== CENPE – Centromere protein E in Gallus gallus ==

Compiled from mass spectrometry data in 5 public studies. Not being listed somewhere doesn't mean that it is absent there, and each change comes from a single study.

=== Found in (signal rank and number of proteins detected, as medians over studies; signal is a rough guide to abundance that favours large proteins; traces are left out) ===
chondrogenic micromass culture | rank 1300 of 5900 (1 study)
DT40 cells | rank 1800 of 5100 (2 studies, 820 to 2700)
bursa of Fabricius (Gallus gallus with Reticuloendotheliosis virus) | rank 2300 of 5600 (1 study)
midbrain | rank 2500 of 5800 (1 study)

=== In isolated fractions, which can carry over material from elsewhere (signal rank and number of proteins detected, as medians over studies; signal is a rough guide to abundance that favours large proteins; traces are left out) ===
DT40 cells, chromatin | rank 870 of 4200 (1 study)

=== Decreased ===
day 15 vs day 1 of chondrogenic culture [chondrogenic micromass cultures from chicken embryonic limb bud chondroprogenitor cells]: 2.1x (n=3)
day 6 vs day 1 of chondrogenic culture [chondrogenic micromass cultures from chicken embryonic limb bud chondroprogenitor cells]: 2.9x (n=3)

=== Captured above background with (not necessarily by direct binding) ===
anti-GFP pull-down of PCM1-GFP vs IgG control pull-down [pull-downs of centriolar satellites from sucrose gradient fractions of chicken DT40 cells expressing PCM1-GFP]: 310x (n=5)
anti-GFP pull-down of PCM1-GFP vs IgG control pull-down, in STIL knockout cells [pull-downs of centriolar satellites from sucrose gradient fractions of chicken STIL knockout DT40 cells expressing PCM1-GFP]: 22x (n=4)
anti-GFP pull-down of PCM1-GFP vs IgG control pull-down, in CEP152 knockout cells [pull-downs of centriolar satellites from sucrose gradient fractions of chicken CEP152 knockout DT40 cells expressing PCM1-GFP]: 120x (n=3)